# CENATAC, Centrosomal AT-AC splicing factor, Homo sapiens

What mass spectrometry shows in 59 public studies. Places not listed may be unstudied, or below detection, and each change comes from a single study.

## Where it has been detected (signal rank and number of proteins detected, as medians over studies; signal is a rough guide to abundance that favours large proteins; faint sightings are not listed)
* CD4+ CAR-T cells — #630 of 5100 (1 study)
* KM12 cells — #3400 of 6700 (1 study)
* U2OS cells — #3900 of 8100 (4 studies, 3400 to 6900)
* MIA PaCa-2 cells — #4100 of 8600 (1 study)
* embryoid bodies — #4200 of 8900 (1 study)
* VL-17A cells — #3500 of 6100 (1 study)
* EBC-1 cells — #4100 of 7100 (1 study)
* RKO cells — #4300 of 7400 (1 study)
* Caco-2 cells — #4200 of 7400 (1 study)
* SW480 cells — #4600 of 8500 (3 studies, 4300 to 5800)
* GP2d cells — #3900 of 6200 (1 study)
* induced pluripotent stem cells — #4500 of 7800 (3 studies, 3100 to 4900)
* Caco-2 cells (Homo sapiens with Severe acute respiratory syndrome coronavirus 2) — #4400 of 7400 (1 study)
* prostate cancer cells — #4700 of 8400 (2 studies, 3900 to 5500)
* A375 cells — #4500 of 7400 (2 studies, 3800 to 5200)
* Huh7 cells — #4500 of 7200 (2 studies, 3500 to 5600)
* trophectoderm-like cells — #5000 of 8600 (1 study)
* HepG2 cells — #4900 of 8000 (2 studies, 4700 to 5000)
* HaCaT cells — #5000 of 8400 (1 study)
* KM12C cells — #4500 of 6800 (1 study)
* MDA-MB-231 cells — #5400 of 9400 (3 studies, 4100 to 5600)
* SW620 cells — #4700 of 7200 (1 study)
* PC-3 cells — #4900 of 7600 (3 studies, 4500 to 5400)
* LP-1 cells — #5200 of 8100 (1 study)
* colorectal tumor — #5800 of 10000 (1 study)
* HT-29 cells — #5100 of 7500 (1 study)
* Mast97 cells — #5500 of 8700 (1 study)
* SW1463 cells — #5500 of 8600 (1 study)
* embryonic stem cells — #5700 of 8900 (1 study)
* Merkel cell carcinoma xenograft tumor (Homo sapiens with Mus musculus) — #6300 of 11000 (1 study)
* HEK293T cells — #6100 of 9800 (2 studies, 5200 to 6900)
* A549 cells (Homo sapiens with Influenza A virus) — #5900 of 8600 (1 study)
* MAST109 cells — #6000 of 8700 (1 study)

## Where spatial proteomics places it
* nucleus/chromatin (UniProt gives cytoplasm and cytoskeleton) — U2OS cells
* nucleus (UniProt gives cytoplasm and cytoskeleton) — HEK293 cells

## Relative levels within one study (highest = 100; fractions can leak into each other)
* HCC1937 cells 100, HCC1569 cells 79, BT-549 cells 78, HCC1187 cells 64, down to HCC70 cells 56
* CAL-51 cells 100, T47D cells 71, HCC1143 cells 64, HCC38 cells 58, down to SUM149PT cells 41
* HCC1937 cells 100, MDA-MB-231 cells 84, SUM185PE cells 70, HCC1599 cells 55, down to HCC2157 cells 40
* embryoid bodies 100, embryonic stem cells 48, foreskin fibroblasts 29
* HPB-ALL cells 100, REH cells 94, KARPAS-45 cells 66, MOLT-17 cells 65, down to CCRF-SB cells 34
* HLF cells 100, HuH-6 cells 92, HLE cells 87, PLC/PRF/5 cells 60, down to SNU-182 cells 6
* HLF cells 100, Huh-6 cells 93, HLE cells 87, PLC/PRF/5 cells 60, down to SNU-182 cells 6

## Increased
* covalent PIN1 inhibitor CL41 vs DMSO — cultured human cells — 1.8× (n=2)
* covalent PIN1 inhibitor CL71 vs DMSO — cultured human cells — 1.5× (n=2)
* embryoid body differentiation vs undifferentiated stem cells — embryoid bodies differentiated from human HS980 embryonic stem cells vs human HS980 embryonic stem cells — 2.1× (n=3)
* MFN2-FLAG re-expression vs MFN2 knockout — human HEK293 cells — 1.7× (n=5)
* MLN4924 vs DMSO in complete medium — human HEK293T cells — 2.1× (n=4)
* elesclomol with CuCl2 vs vehicle (DMSO) — human HT-1080 fibrosarcoma cells — 1.6× (n=3)
* chronic BRAF-inhibitor resistant vs parental, both DMSO-treated — human K029A melanoma cells — 2.3× (n=3)
* JPH203 vs untreated — human MIA PaCa-2 pancreatic cancer cells — 1.8× (n=3)
* SW620 vs SW480 cells — human SW620 colorectal adenocarcinoma cells vs human SW480 colorectal adenocarcinoma cells — 1.4× (n=3)

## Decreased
* MG132 vs DMSO in cysteine-free medium — human HEK293T cells — 1.6× (n=4)
* PHD2 and GSTP1 double knockout vs control — human HT29 colorectal cancer cells — 1.6× (n=3)
* serum starvation (0.01% FBS, 1 day) vs complete medium — proliferative early-passage human IMR90 lung fibroblasts — 1.9× (n=3)
* day 17 of differentiation vs day 0 — human induced pluripotent stem cells differentiated into keratinocytes in culture — 2.4× (n=5)
* day 7 of neuronal differentiation vs undifferentiated iPSCs — human KOLF2.1J iPSCs differentiated into neurons in culture — 2.8× (n=5)
* day 10 of neuronal differentiation vs undifferentiated iPSCs — human KOLF2.1J iPSCs differentiated into neurons in culture — 3.3× (n=5)
* day 14 of neuronal differentiation vs undifferentiated iPSCs — human KOLF2.1J iPSCs differentiated into neurons in culture — 4.8× (n=5)
* day 21 of neuronal differentiation vs undifferentiated iPSCs — human KOLF2.1J iPSCs differentiated into neurons in culture — 6× (n=5)
* day 28 of neuronal differentiation vs undifferentiated iPSCs — human KOLF2.1J iPSCs differentiated into neurons in culture — quantified only in day 0 (n=5)
* radioresistant vs parental (radiosensitive) — human MDA-MB-231 triple-negative breast cancer cells — 2.8× (n=3)
* JPH203 plus MK-2206 vs JPH203 alone — human MIA PaCa-2 pancreatic cancer cells — 2× (n=3)
* JNJ-64619178 plus indisulam (96 h) vs DMSO — human PSN1 pancreatic cancer cells — 2.9× (n=8)
* differentiation for 10 days vs undifferentiated, wild type — human SH-SY5Y neuroblastoma cells — 1.8× (n=3)
* hypoxia vs normoxia, both at pH 7.4 — human SW1222 colorectal cancer cells — 1.8× (n=3)
* hypoxia vs normoxia, both at pH 6.4 — human SW1222 colorectal cancer cells — 2.2× (n=3)
* Pladienolide B (1.5 nM, 48 h) vs untreated — human SW620 colorectal adenocarcinoma cells — 1.4× (n=3)
* 2% DMSO vs N2B27 medium without DMSO — human naive pluripotent stem cells differentiated in 2D culture toward trophectoderm — 2×
* temozolomide for 6 days vs untreated — human U251 glioblastoma cells under continuous temozolomide treatment — 1.8× (n=5)

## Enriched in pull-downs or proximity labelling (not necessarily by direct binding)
* AMANZI G RNA pull-down vs sense control RNA pull-down — RNA pull-downs from nuclear extract of human cultured cells — quantified only in AMANZI G (n=3)
* Flag-YTHDC1 pull-down vs empty vector pull-down — anti-FLAG pull-downs from human HEK293T cells — quantified only in YTHDC1 WT (n=3)

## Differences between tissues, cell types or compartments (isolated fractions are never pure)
* HLE cells vs PH5CH hepatocytes — Homo sapiens — 6× higher (n=3)